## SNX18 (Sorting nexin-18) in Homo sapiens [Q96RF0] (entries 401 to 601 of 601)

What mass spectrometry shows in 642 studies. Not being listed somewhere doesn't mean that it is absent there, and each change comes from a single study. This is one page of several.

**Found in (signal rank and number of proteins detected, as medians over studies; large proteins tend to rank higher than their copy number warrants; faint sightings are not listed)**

- K562 cells: #5300 of 7700 (1 study)
- TT cells: #5500 of 8100 (1 study)
- OCI-Ly1 cells: #5400 of 7900 (1 study)
- SU.86.86 cells: #5500 of 7900 (1 study)
- D283 Med cells: #6000 of 9600 (1 study)
- COR-L24 cells: #5800 of 8500 (1 study)
- PANC-1 cells: #5900 of 8600 (1 study)
- LS180 cells: #7100 of 11000 (1 study)

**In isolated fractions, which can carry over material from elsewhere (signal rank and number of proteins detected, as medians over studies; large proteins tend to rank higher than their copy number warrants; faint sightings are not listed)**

- HIPEC cells, extracellular vesicles: #260 of 2200 (1 study)
- HIPEC cells, extracellular vesicles (Homo sapiens with Human betaherpesvirus 5): #390 of 2300 (1 study)
- amniotic fluid, extracellular vesicles: #520 of 3400 (3 studies, 250 to 740)
- IMR-90 cells, insoluble fraction: #900 of 7300 (1 study)
- virions (Human betaherpesvirus 5 with Homo sapiens): #650 of 2800 (1 study)
- cerebral cortex, microvessels: #980 of 6100 (1 study)
- fibroblasts, organelles: #1100 of 6700 (1 study)
- brain white matter, myelin: #930 of 4600 (1 study)
- fibroblasts, organelles (Homo sapiens with Murine respirovirus): #1100 of 6700 (1 study)
- LAPC-4 cells, extracellular vesicles: #1100 of 5600 (1 study)
- spinal cord, synaptoneurosomes: #1200 of 5500 (1 study)
- iPSC-derived astrocytes, extracellular vesicles: #1000 of 3600 (1 study)
- foreskin fibroblasts, cytoplasm: #1500 of 5900 (1 study)
- iPSC-derived cardiac fibroblast matrix, decellularized extracellular matrix: #1500 of 5700 (1 study)

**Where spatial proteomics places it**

- cytosol: U2OS cells, HFFF2 cells, SGBS adipocytes, SGBS preadipocytes, A549 cells
- cytoplasm: MRC-5 cells, liver

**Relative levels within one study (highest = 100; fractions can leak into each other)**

- bone cancer cell lines 100, pleura cancer cell lines 45, central nervous system cancer cell lines 40, skin cancer cell lines 37, down to soft tissue cancer cell lines 16
- SK-BR-3 cells 100, HCC1954 cells 89, HCC1187 cells 79, HCC70 cells 77, down to MCF7 cells 48
- T47D cells 100, HCC1143 cells 75, HCC1419 cells 65, BT-20 cells 64, down to SUM149PT cells 42
- Kupffer cells 100, hepatic stellate cells 96, liver sinusoidal endothelial cells 32, hepatocytes 23
- foreskin fibroblasts 100, embryoid bodies 47, induced pluripotent stem cells 37
- induced pluripotent stem cells 100, HT-29 cells 72, RKO cells 8
- foreskin fibroblasts 100, embryoid bodies 55, embryonic stem cells 44
- foreskin fibroblasts 100, embryoid bodies 61, embryonic stem cells 48
- ML-2 cells 100, MM1 cells 67, PL-21 cells 62, OCI-AML5 cells 60, down to SET-2 cells 9
- SH-4 cells 100, RPMI-7951 cells 58, G-361 cells 53, SK-MEL-1 cells 32, down to A375 cells 27
- KOPN-8 cells 100, COG-LL-394h cells 91, Kasumi-10 cells 83, MHH-CALL-3 cells 77, down to CCRF-SB cells 27
- KYSE-270 cells 100, COR-L24 cells 23, TT cells 23, SU.86.86 cells 19
- foreskin fibroblasts 100, 2102Ep cells 16
- iPSC-derived endothelial cells 100, HUVEC 65, induced pluripotent stem cells 8
- SNU-387 cells 100, SNU-182 cells 33, Hep3B cells 26, HuH-1 cells 9, down to HepG2 cells 3
- SK-MEL-2 cells 100, LPS141 cells 61, NCI-H1975 cells 33, SK-MEL-147 cells 30, down to K562 cells 13
- SNU-387 cells 100, SNU-182 cells 33, Hep3B cells 26, HuH-1 cells 9, down to PH5CM-LTb1 cells 1
- NOMO-1 cells 100, K562 cells 19, MOLM-16 cells 2

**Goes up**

- 6 Gy irradiation (48 h) vs untreated, in PBRM1 knockout cells, in human 1BR3-hTERT immortalized fibroblasts: 1.8x (n=2)
- bleomycin (60 ug/mL, 72 h) vs DMSO control, in human A549 lung adenocarcinoma cells: 1.5x (n=5)
- 24 h after induction vs uninduced, both DMSO vehicle, in chromatin fraction of human BLaER1 cells: 1.7x (n=3)
- BT-549 triple-negative breast cancer cells vs non-tumorigenic MCF-10A cells, in human BT-549 breast cancer cells vs human MCF-10A breast epithelial cells: 25x (n=9)
- conversion into adipocyte-like cells vs non-converted fibroblasts, in normal human dermal fibroblasts cultured in vitro: 1.8x (n=6)
- GC7 vs untreated, in human DU145 prostate cancer cells: 1.5x (n=3)
- Httex1 72Q-GFP vs GFP alone, in urea-soluble insoluble fraction of human HEK293 cells transfected with huntingtin exon 1 constructs: 3x (n=3)
- ATP5MG-tFT expression vs no fusion protein, in human HEK293 Flp-In T-REx cells: quantified only in ATP5MG-tFT (n=4)
- HNF4A DNA-binding domain deletion vs wild type, at day 9, in hepatic progenitor cells (day 9 of differentiation) derived from human embryonic stem cells: quantified only in Day 9 DBD mutant (n=4)
- PHLDA1 silencing vs control shRNA, in human IMR-32 neuroblastoma cells stably transduced with shRNA lentivirus: 2x (n=5)
- serum starvation (0.01% FBS, 1 day) vs complete medium, in proliferative early-passage human IMR90 lung fibroblasts: 1.6x (n=3)
- Ngn2-induced neurons (18 days) vs hiPSCs, in human hiPSC-derived Ngn2-induced neurons vs human hiPSCs: 6.9x (n=2)
- day 1 vs day 0 of neuronal differentiation, in H9 human embryonic stem cells differentiating into induced neurons by NGN2 induction: 1.8x (n=2)
- day 2 vs day 0 of neuronal differentiation, in H9 human embryonic stem cells differentiating into induced neurons by NGN2 induction: 3.4x (n=2)
- day 4 vs day 0 of neuronal differentiation, in H9 human embryonic stem cells differentiating into induced neurons by NGN2 induction: 3.3x (n=2)
- day 6 vs day 0 of neuronal differentiation, in H9 human embryonic stem cells differentiating into induced neurons by NGN2 induction: 3.9x (n=2); this study has 3 more such comparisons
- 9 days of differentiation vs undifferentiated iPSCs, in human iPSC-derived NGN2-induced glial-free excitatory neurons (igNeurons) differentiated from iPSCs: 6.3x (n=3)
- day 7 of neuronal induction vs undifferentiated iPSCs, in human iPSC-derived cells carrying doxycycline-inducible NGN2, cultured feeder-free: 4.6x (n=3)
- day 14 of neuronal induction vs undifferentiated iPSCs, in human iPSC-derived cells carrying doxycycline-inducible NGN2, cultured feeder-free: 2.7x (n=3)
- day 60 vs day 5 of maturation, wild type, in human iPSC-derived cardiomyocytes: 6.9x (n=3)
- iPSC-derived endothelial cells (day 21) vs undifferentiated iPSCs, in human iPSC-derived endothelial cells vs human induced pluripotent stem cells: 12x (n=3)
- passage 0 vs day 17 of differentiation, in human induced pluripotent stem cells differentiated into keratinocytes in culture: 1.9x (n=5)
- day 3 of neuronal differentiation vs undifferentiated iPSCs, in human KOLF2.1J iPSCs differentiated into neurons in culture: 2.8x (n=5)
- day 7 of neuronal differentiation vs undifferentiated iPSCs, in human KOLF2.1J iPSCs differentiated into neurons in culture: 6x (n=5)
- day 10 of neuronal differentiation vs undifferentiated iPSCs, in human KOLF2.1J iPSCs differentiated into neurons in culture: 6.3x (n=5)
- day 14 of neuronal differentiation vs undifferentiated iPSCs, in human KOLF2.1J iPSCs differentiated into neurons in culture: 5x (n=5); this study has 2 more such comparisons
- day 3 vs day 0 of doxycycline-induced NGN3 differentiation, in human NGN3-inducible iPSC-derived neurons (NGN3m line) differentiated in culture: 2.9x (n=3)
- day 5 vs day 0 of doxycycline-induced NGN3 differentiation, in human NGN3-inducible iPSC-derived neurons (NGN3m line) differentiated in culture: 12x (n=3)
- day 5 vs day 3 of doxycycline-induced NGN3 differentiation, in human NGN3-inducible iPSC-derived neurons (NGN3m line) differentiated in culture: 3.9x (n=3)
- day 4 of differentiation vs day 0 iPSCs, in human Ff-I01 iPSCs differentiated into hepatocyte-like cells in 2D culture: 1.4x (n=2)
- day 15 of differentiation vs day 0, wild type, in human LUHMES cells differentiated towards neurons in culture: 3.7x (n=3)
- palbociclib (7 days) vs DMSO, in serum-containing medium, in human MDA-MB-231 breast cancer cells: 1.4x (n=2)
- palbociclib (7 days) vs DMSO, serum-free medium for the last 24 h, in human MDA-MB-231 breast cancer cells: 1.5x (n=3)
- MDA-MB-231 triple-negative breast cancer cells vs non-tumorigenic MCF-10A cells, in human MDA-MB-231 breast cancer cells vs human MCF-10A breast epithelial cells: 6x (n=9)
- doxycycline-induced EWSR1-FLI1 knockdown vs untreated, in human MHH-ES-1 Ewing sarcoma cells with doxycycline-inducible EWSR1-FLI1 shRNA: 2.1x (n=3)
- M2c (M-CSF, then IL-10) vs M1 (GM-CSF, then LPS and IFN-γ), in primary human monocyte-derived macrophages differentiated in vitro from blood CD14+ monocytes: 6.1x (n=4)
- pancreatic ductal adenocarcinoma vs normal, in formalin-fixed paraffin-embedded pancreas tissue from people: 1.6x (n=9)
- day 59 duct-like organoids vs day 13 pancreatic progenitors, in pancreatic cells differentiated in vitro from human embryonic stem cell line HUES8: 2.2x (n=3)
- 5 uM brequinar (7 days) vs DMSO, in human PaTu-8902 pancreatic cancer cells: 1.4x (n=3)
- day 3 vs day 0 of neuronal induction, 2D culture, in human ReNcell neural stem cells differentiated into neurons: 1.4x (n=2)
- day 8 vs day 0 of neuronal induction, 2D culture, in human ReNcell neural stem cells differentiated into neurons: 2.3x (n=2)
- day 18 vs day 0 of neuronal induction, 2D culture, in human ReNcell neural stem cells differentiated into neurons: 2x (n=2)
- day 3 vs day 0 of neuronal induction, 3D culture, in human ReNcell neural stem cells differentiated into neurons: 1.5x (n=2); this study has 2 more such comparisons
- palbociclib alone (enlarged) vs palbociclib plus Torin1 for 6 days, in human RPE1 cells arrested in G1 with palbociclib: 1.4x (n=3)
- differentiated vs undifferentiated, wild type, in human SH-SY5Y neuroblastoma cells: 14x (n=3)
- FT671 vs DMSO, undifferentiated, in human SH-SY5Y neuroblastoma cells: 1.7x (n=3)
- 500 nM decitabine vs untreated, in human SKOV3-IP1 ovarian cancer cells: 1.6x (n=3)
- 4 days vs 0 min of differentiation, in human pluripotent stem cells differentiating into cerebral organoids: 1.4x (n=4)
- 8 days vs 0 min of differentiation, in human pluripotent stem cells differentiating into cerebral organoids: 1.8x (n=4)
- DOT1L inhibitor plus EZH2 inhibitor vs DMSO, in human SU-DHL-6 diffuse large B cell lymphoma cells: 2.1x (n=4)
- semantic dementia vs non-demented controls, in laser-microdissected grey matter of temporal cortex from human post-mortem brain: 1.5x (n=22)
- 2% DMSO vs N2B27 medium without DMSO, in human naive pluripotent stem cells differentiated in 2D culture toward trophectoderm: 1.8x
- temozolomide for 6 days vs untreated, in human U251 glioblastoma cells under continuous temozolomide treatment: 1.5x (n=5)
- U266 EVs vs MM.1s EVs, in extracellular vesicles from human U266 multiple myeloma cells vs extracellular vesicles from human MM.1s multiple myeloma cells: 6.8x (n=3)

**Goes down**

- 22Rv1 prostate cancer cells vs benign RWPE-1 cells, both in MEM, in human 22Rv1 prostate cancer cells vs human RWPE-1 benign prostate epithelial cells: 2.9x (n=3)
- dBET6-resistant vs parental, in human A1847 ovarian cancer cells: 2.2x (n=4)
- thalidomide-degrader-resistant vs parental, in human A1847 ovarian cancer cells: 1.9x (n=4)
- 3D culture vs 2D adherent culture, control shGFP cells, in human A673 Ewing sarcoma cells: 1.3x (n=3)
- adrenocortical tumour vs normal adrenal tissue, in adrenal gland tissue from children: 1.5x (n=32)
- EBV infection (2 days) vs uninfected, in primary B cells isolated from human peripheral blood and cultured: 2.2x (n=3)
- EBV infection (4 days) vs uninfected, in primary B cells isolated from human peripheral blood and cultured: 6.9x (n=3)
- EBV infection (7 days) vs uninfected, in primary B cells isolated from human peripheral blood and cultured: 12x (n=3)
- EBV infection (14 days) vs uninfected, in primary B cells isolated from human peripheral blood and cultured: 22x (n=3)
- EBV infection (28 days) vs uninfected, in primary B cells isolated from human peripheral blood and cultured: 17x (n=3)
- ARDS vs healthy control, in sorted CD14++CD16- classical blood monocytes of adults: 6.5x (n=4)
- STBD1 siRNA knockdown vs control siRNA, in human clear cell renal cell carcinoma (ccRCC) cell line cells: 1.5x (n=3)
- doxycycline-induced EWSR1-FLI1 knockdown vs untreated, in human CHLA-10 Ewing sarcoma cells with doxycycline-inducible EWSR1-FLI1 shRNA: 1.9x (n=3)
- 96 h after BCR stimulation vs before stimulation, in primary chronic lymphocytic leukemia B cells from peripheral blood of patients, cultured ex vivo: 1.8x (n=6)
- LIN28B siRNA vs non-targeting control siRNA, in human Daoy medulloblastoma cells: 1.5x (n=3)
- rosiglitazone vs solvent control, in adipocytes differentiated in culture from stromal vascular fraction cells of human subcutaneous adipose tissue: 2x (n=7)
- invasive carcinoma vs FOXJ1-negative epithelium, in laser-microdissected epithelial cells from human fallopian tube lesions and high-grade serous carcinoma: 1.8x (n=6)
- NUP58 hypomorphic mutant clones vs empty vector control, both early passage, in human HAP1 cells: 1.3x (n=3)
- gefitinib-resistant HCC827/GR vs parental HCC827, in human HCC827 lung adenocarcinoma cells: 2.5x (n=3)
- MG132 vs DMSO in complete medium, in human HEK293T cells: 1.8x (n=4)
- MG132 vs DMSO in cysteine-free medium, in human HEK293T cells: 1.9x (n=4)
- HCMV infection (48 h) vs mock, in wild-type cells, in human HFF-1 foreskin fibroblasts: 3.2x (n=4)
- HCMV infection (72 h) vs mock, in wild-type cells, in human HFF-1 foreskin fibroblasts: 3.3x (n=4)
- HCMV infection (48 h) vs mock, in ZAP knockout cells, in human HFF-1 foreskin fibroblasts: 2x (n=4)
- HCMV infection (72 h) vs mock, in ZAP knockout cells, in human HFF-1 foreskin fibroblasts: 2.5x (n=4)
- DMAG-17 (3 days) vs untreated, in proliferative early-passage human IMR90 lung fibroblasts: 1.9x (n=3)
- induced hepatocytes vs iPSCs, both control, in induced hepatocytes differentiated from human iPSCs in culture vs human induced pluripotent stem cells: 1.6x (n=5)
- day 15 vs day 9 of differentiation, in human iPSC-derived NGN2-induced glial-free excitatory neurons (igNeurons) differentiated from iPSCs: 1.6x (n=3)
- day 21 vs day 15 of differentiation, in human iPSC-derived NGN2-induced glial-free excitatory neurons (igNeurons) differentiated from iPSCs: 1.8x (n=3)
- iPSC 201B7 vs parental dermal fibroblasts, in human induced pluripotent stem cells 201B7 vs human dermal fibroblasts HDF1388 in culture: 11x (n=3)
- aneurysm tissue without thrombus vs control aorta, in infrarenal abdominal aorta tissue from human adults: 5.3x (n=5)
- JC polyomavirus infection (day 14) vs mock infection, in small extracellular vesicles from the supernatant of human iPSC-derived astrocytes: 1.5x (n=4)
- IFNγ plus LPS vs IL-4 (48 h), in macrophages differentiated from human induced pluripotent stem cells: 1.6x (n=3)
- day 13 of differentiation vs day 0 iPSCs, in human Ff-I01 iPSCs differentiated into hepatocyte-like cells in 2D culture: 1.4x (n=3)
- apical-out suspension culture vs Matrigel culture, both in differentiation medium for 6 days, in human jejunal enteroids derived from adult stem cells: 1.7x (n=4)
- activation for 18 h vs unstimulated, in human Jurkat T cells: 1.8x (n=3)
- chronic BRAF-inhibitor resistant vs parental, both DMSO-treated, in human K029A melanoma cells: 3.5x (n=3)
- large cell neuroendocrine carcinoma vs adenocarcinoma, in early-stage non-small cell lung cancer tumours: 1.3x (n=10)
- classical Hodgkin lymphoma cells vs small lymphocytic lymphoma cells, in laser-microdissected cells from FFPE lymph node tissue of a patient with composite lymphoma: 2.1x (n=4, technical repeats)
- long-term estrogen-deprived (LTED) vs parental, both serum-starved and unstimulated, in human MCF7 breast cancer cells: 3.1x (n=3)
- long-term estrogen-deprived (LTED) cells in their own estrogen-free medium vs parental cells in normal medium, in human MCF7 breast cancer cells: 2.1x (n=3)
- long-term estrogen deprivation vs parental regular medium, in human MCF7 breast cancer cells: 2.2x (n=3)
- radioresistant vs parental (radiosensitive), in human MDA-MB-231 triple-negative breast cancer cells: 4x (n=3)
- formalin-fixed paraffin-embedded vs fresh frozen preservation, in WHO grade I meningioma tumour tissue from patients: 1.8x (n=8)
- IGF1 supplementation vs none, day 3 of differentiation, in primary human myotubes differentiated in culture from skeletal muscle myoblasts in serum-free medium: 1.6x (n=4)
- IGF1 supplementation vs none, day 5 of differentiation, in primary human myotubes differentiated in culture from skeletal muscle myoblasts in serum-free medium: 1.6x (n=4)
- IGF1 supplementation vs none, day 7 of differentiation, in primary human myotubes differentiated in culture from skeletal muscle myoblasts in serum-free medium: 1.7x (n=4)
- PRLX-93936 (500 nM, 10 h) vs DMSO, in human PANC-1 pancreatic cancer cells: 1.5x (n=3)
- PC3 prostate cancer cells vs benign RWPE-1 cells, both in MEM, in human PC3 prostate cancer cells vs human RWPE-1 benign prostate epithelial cells: 2x (n=3)
- doxycycline-induced EWSR1-FLI1 knockdown vs untreated, in human RD-ES Ewing sarcoma cells with doxycycline-inducible EWSR1-FLI1 shRNA: 1.7x (n=3)
- 2 days after wounding vs 1 day after wounding, in full-thickness skin biopsies from leg wounds of healthy older adults: 1.6x (n=14)
- 7 days after wounding vs 1 day after wounding, in full-thickness skin biopsies from leg wounds of healthy older adults: 1.8x (n=14)
- ELX/TEZ/IVA treatment vs baseline before treatment, in sputum of people with cystic fibrosis: 1.8x (n=23)
- chronic vs acute stimulation at day 6, in in vitro stimulated primary human T cells: 2.6x (n=3)
- chronic vs acute stimulation at day 8, in in vitro stimulated primary human T cells: 2.1x (n=3)
- Semliki Forest virus infection vs mock, in human THP-1 cells: 1.7x (n=4)
- LPS + IFNγ (48 h) vs PBS control, in PMA-differentiated human THP-1 macrophages: 2.4x (n=4)
- CPSF6 knockdown vs non-silencing control, both at 39 °C, in human U-2 OS osteosarcoma cells: 1.5x (n=4)
- H2O2 (60 min) vs untreated, in chromatin fraction of human U2OS cells: 2x (n=4)
- TBXT-inhibiting DARPin D4 vs control DARPin E3_5, both with non-targeting sgRNA, in human UM-Chor1 chordoma cells expressing Cas9: 3.6x (n=3)
- TBXT-inhibiting DARPin D4 vs control DARPin E3_5, both with IGFBP3 knockout, in human UM-Chor1 chordoma cells expressing Cas9: 2.9x (n=3)

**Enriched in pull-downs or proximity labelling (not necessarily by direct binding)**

- TCL1A antibody pull-down vs IgG isotype control, in immunoprecipitates from human chronic lymphocytic leukemia cells vs immunoprecipitates from human B-cell lysates: 4.8x (n=3)
- RNA4.9 sense probe vs antisense probe, in lncRNA RAP-MS pull-downs from human foreskin fibroblasts lytically infected with HCMV Toledo: quantified only in RNA4.9 sense (n=2)
- anti-BCL7A pull-down vs IgG pull-down, cells with wild-type BCL7A, in pull-downs from human HBL-1 DLBCL cells: quantified only in BCL7A WT (n=2)
- GFP-NRBP1 pull-down vs wild-type cells (no GFP), untreated, in anti-GFP pull-downs from human HEK293 cells: 2.1x (n=5, technical repeats)
- GFP-NRBP1 pull-down vs wild-type cells (no GFP), both treated with 0.5 M sorbitol for 30 min, in anti-GFP pull-downs from human HEK293 cells: 2.5x (n=5, technical repeats)
- BioID2-LRRK2 pull-down vs BioID2 tag alone, in BioID2 streptavidin pull-downs from human HEK293T cells: quantified only in BioID2-LRRK2 (n=9)
- anti-AAK1 IP from wild-type vs AAK1 knockout cells, in anti-AAK1 immunoprecipitates from human hTERT RPE1 cells: 8.3x (n=4)
- GFP-LC3B pull-down vs GFP-3xFLAG alone, in anti-GFP pull-downs from human MCF-7 cells expressing doxycycline-induced GFP-tagged proteins: quantified only in LC3B (n=4)
- IFNAR2-TurboID vs Lyn11-GFP-TurboID, no IFN-α2, in streptavidin pull-downs of biotinylated proteins from human MRC-5/hTERT lung fibroblasts expressing TurboID fusions: 20x (n=3)
- IFNAR2-TurboID vs Lyn11-GFP-TurboID, both with IFN-α2 for 20 min, in streptavidin pull-downs of biotinylated proteins from human MRC-5/hTERT lung fibroblasts expressing TurboID fusions: 9.4x (n=3)
- IFNAR2-TurboID vs Lyn11-GFP-TurboID, both with IFN-α2 for 60 min, in streptavidin pull-downs of biotinylated proteins from human MRC-5/hTERT lung fibroblasts expressing TurboID fusions: 8.6x (n=3)
- 3D spheres enriched for cancer stem cells vs adherent 2D culture, in primary high-grade serous ovarian cancer cells derived from patient ascites and cultured ex vivo: 2.4x (n=10)
- MCL1 pull-down vs control IgG, in control siRNA cells, in immunoprecipitates from human U2OS cells: quantified only in MCL1 IP, control siRNA (n=3)
- MCL1 pull-down vs control IgG, in HUWE1 siRNA cells, in immunoprecipitates from human U2OS cells: quantified only in MCL1 IP, HUWE1 knockdown (n=3)

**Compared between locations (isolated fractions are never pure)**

- embryonal carcinoma cells vs foreskin fibroblasts, in Homo sapiens: 5.6x lower (n=3)
- density fraction 7 (mitochondria-enriched EVs) vs fraction 4 (endo-lysosomal-enriched EVs), in extracellular vesicles isolated by density gradient from postmortem brain tissue of individuals with Alzheimer's disease: 1.8x higher (n=8)
- immune-enriched vs tumor-enriched cellular neighborhood, in archival FFPE triple-negative breast cancer tissue, laser-microdissected cellular neighborhoods: 3.7x higher (n=4)
- cancer-associated fibroblasts vs cancer cell lines, in Homo sapiens: 4.3x higher (n=3)
- nucleus vs cytosol, resting cells, in Homo sapiens CD4+ T cells: 3.1x lower (n=3)
- membrane/organelle fraction vs cytosol, resting cells, in Homo sapiens CD4+ T cells: 2.5x lower (n=3)
- cultured fibroblasts vs cultured keratinocytes, in Homo sapiens: 4.3x higher (n=5)
- embryonic stem cells vs foreskin fibroblasts, in Homo sapiens: quantified only in Fibroblasts (n=3)
- fibroblasts vs iPSCs, in Homo sapiens: 2.6x higher (n=3)
- foreskin fibroblasts vs H9 embryonic stem cells, in Homo sapiens: 2.2x higher (n=3)
- foreskin fibroblasts vs HS980 embryonic stem cells, in Homo sapiens: 2.1x higher (n=3)
- nuclear vs cytoplasmic fraction, mock-infected, in Homo sapiens foreskin fibroblasts: 12x lower (n=3)
- nuclear fraction vs cytoplasmic fraction, in Homo sapiens HEK293F cells: 2.8x lower (n=4)
- hepatic stellate cells vs hepatocytes, in Homo sapiens: 4.3x higher (n=3)
- HT-29 cells vs iPSCs, in Homo sapiens: 1.4x lower (n=3)
- HUVECs vs iPSCs, in Homo sapiens: 7.7x higher (n=3)
- neurites vs somata, wild-type ZNF804A, in Homo sapiens iPSC-derived cortical neurons: 1.9x higher (n=5)
- CD44-negative GLAST-negative oligodendrocyte-like cells vs CD44-positive GLAST-positive astrocyte-like cells, in sorted cells of the IDH1-mutant astrocytoma-derived line LGG275 after growth factor withdrawal: 2.8x lower (n=3)
- extracellular vesicle fraction vs soluble factor fraction, in serum-free conditioned medium of human MRC5 lung fibroblasts: 13x higher (n=5)
- RKO cells vs iPSCs, in Homo sapiens: 12x lower (n=3)
- skull vs pelvis, in Homo sapiens: 1.5x lower (n=15)
- extracellular vesicles vs whole cell lysate, in Homo sapiens trophectoderm stem cells: 2.4x higher (n=6)

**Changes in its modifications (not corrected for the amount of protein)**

- S196 phosphorylation (Q96RF0): 10% serum (10 min) vs untreated, in human cardiac myocytes (HCM) in culture: 1.6x lower (n=4)
- S199 phosphorylation (Q96RF0): 10% serum (10 min) vs untreated, in human cardiac myocytes (HCM) in culture: 2.2x lower (n=4)
- S202 phosphorylation (Q96RF0): 10% serum (10 min) vs untreated, in human ML-1 cells: 2.6x higher (n=4)
- S202 phosphorylation (Q96RF0): cisplatin for 24 h vs untreated, V5 control cells, in human OVCAR5 ovarian cancer cells: quantified only in V5 cisplatin 24h (n=4)
- S202 phosphorylation (Q96RF0): MRTX1257 (24 h) vs DMSO, in human SW837 colorectal cancer cells: 1.3x higher (n=4)
- Y274 tyrosine phosphorylation (Q96RF0): CSK inhibitor (15 min) vs DMSO, in human TMD8 B-cell lymphoma cells: 2.1x higher (n=3)
- Y55 phosphotyrosine (Q96RF0): BTK L528W vs wild-type BTK, both DMSO-treated, in human TMD8 lymphoma cells expressing BTK: 5.4x lower (n=2)
- Y55 phosphotyrosine (Q96RF0): pirtobrutinib vs DMSO in wild-type BTK cells, in human TMD8 lymphoma cells expressing BTK: 1.8x lower (n=2)